# Snx20 (Sorting nexin-20), Mus musculus

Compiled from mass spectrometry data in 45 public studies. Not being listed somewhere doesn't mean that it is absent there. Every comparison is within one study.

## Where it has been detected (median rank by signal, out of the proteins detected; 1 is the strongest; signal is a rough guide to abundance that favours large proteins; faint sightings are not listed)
* naive CD4+ T cells  rank 1200 of 4500 (1 study)
* spinal cord macrophages  rank 1800 of 8400 (1 study)
* blood myeloid cells  rank 2200 of 6000 (1 study)
* activated CD4+ T cells  rank 2300 of 4600 (2 studies, 2000 to 2600)
* microglia  rank 3000 of 7200 (4 studies, 2100 to 4600)
* bone marrow inflammatory monocytes  rank 3100 of 6700 (1 study)
* activated B cells  rank 3300 of 7800 (2 studies, 3200 to 3500)
* spleen B cells  rank 3000 of 5900 (2 studies, 2400 to 3500)
* marginal zone B cells  rank 2700 of 4900 (1 study)
* splenic marginal zone B cells  rank 2700 of 4900 (1 study)
* lung neutrophils  rank 2500 of 4200 (1 study)
* lymph node T cells  rank 3500 of 7000 (1 study)
* bone marrow neutrophils  rank 2800 of 4200 (1 study)
* immortalized bone marrow-derived macrophages  rank 2900 of 4400 (1 study)
* B cells  rank 3600 of 6800 (2 studies, 2100 to 5000)
* CD4+ T cells  rank 3600 of 7100 (5 studies, 2800 to 4500)
* peritoneal macrophages  rank 3700 of 6800 (1 study)
* splenic red pulp macrophages  rank 4000 of 6400 (1 study)
* bone marrow-derived macrophages  rank 4000 of 6400 (4 studies, 3800 to 4300)
* forearm bone  rank 4000 of 6400 (1 study)
* CD8+ T cells  rank 4400 of 7100 (5 studies, 3800 to 4800)
* IMG microglial cells  rank 4800 of 8100 (1 study)
* spleen  rank 5200 of 8200 (4 studies, 3800 to 5900)
* blood progenitor cells  rank 5600 of 8300 (1 study)

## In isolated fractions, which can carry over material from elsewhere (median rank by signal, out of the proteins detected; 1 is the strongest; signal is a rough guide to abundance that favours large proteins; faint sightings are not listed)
* bone marrow, membranes  rank 2500 of 8500 (1 study)

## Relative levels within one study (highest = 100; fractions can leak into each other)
* microglia 100, cultured microglia 31, BV-2 cells 15

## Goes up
* membrane fraction of bone marrow cells from INR leukemic mice co-cultured with bone marrow endothelial cells; Compound 27 Elovl1 inhibitor (7 days) vs vehicle: 1.9x (n=3)
* in vitro activated cytotoxic T lymphocytes from mouse, maintained in IL-2; Usp30 knockout vs wild type, IL-2 maintained: 1.5x (n=4)
* in vitro activated cytotoxic T lymphocytes from mouse, maintained in IL-2; Usp30 knockout vs wild type, both restimulated with anti-CD3 for 4.5 h: 1.9x (n=4)
* in vitro activated cytotoxic T lymphocytes from mouse, maintained in IL-2; Usp30 knockout vs wild type, both restimulated with anti-CD3 for 4.5 h plus cycloheximide: 2.6x (n=4)
* neutrophils differentiated from mouse Hoxb8 cells for 4 days vs mouse Hoxb8 cell-derived progenitors, before differentiation; day 4 neutrophils vs day 0 progenitors, control cells: 5.4x (n=3)
* immortalized adult-derived mouse microglial (IMG) cells; LPS (24 h) vs untreated, in wild type cells: 1.6x (n=3)
* MutuDC dendritic cell line from mouse; CpG vs mock: 5.2x (n=3)
* spleen of C57BL/6J mice; 4 weeks vs 1 week of age: 2x (n=10)

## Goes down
* splenic B cells from Cd23-cre mice activated for 24 h on CD40L-expressing feeder cells with IL-4; Eif4a1 knockout vs wild type: 1.6x (n=3)
* primary B cells from mouse lymph nodes, activated in culture; LPS + IL-4 stimulation vs naive: 2.6x (n=3)
* primary B cells from mouse lymph nodes; activated vs naive: 8.4x (n=3)
* CD19+ B cells sorted from lymph nodes of adult C57BL/6 mice; LPS and IL-4 (24 h) vs naive: 1.6x (n=3)
* B cells purified from lymph nodes of adult C57BL/6 mice; anti-CD40 (40 h) vs naive: 1.6x (n=3)
* B cells purified from lymph nodes of adult C57BL/6 mice; anti-CD40 + IL-4 (40 h) vs naive: 2x (n=3)
* B cells purified from lymph nodes of adult C57BL/6 mice; anti-IgM (40 h) vs naive: 5.1x (n=3)
* B cells purified from lymph nodes of adult C57BL/6 mice; anti-IgM + anti-CD40 (40 h) vs naive: 4.5x (n=3); this study has 2 more such comparisons
* bone marrow-derived macrophages differentiated in vitro with M-CSF from C57BL/6J mice; LPS plus dexamethasone vs LPS alone (24 h): 1.9x (n=4)
* primary CD4+ T cells from mice transduced with an empty vector; CD3/CD28 activation for 48 h vs non-stimulated, empty vector: 1.5x (n=4)
* CD8+ T cells from wild-type mice; CD3/CD28 stimulation for 48 h vs not stimulated, Foxk1 knockout: 1.6x (n=4)
* RAW264.7-Dox-Cas9 mouse macrophage cells with Cas9 induced by doxycycline; LPS vs untreated, in ROSA control knockout cells: 1.8x (n=3)

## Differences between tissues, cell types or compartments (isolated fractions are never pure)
* Mus musculus; pDC vs cDC2: 4.1x lower (n=4)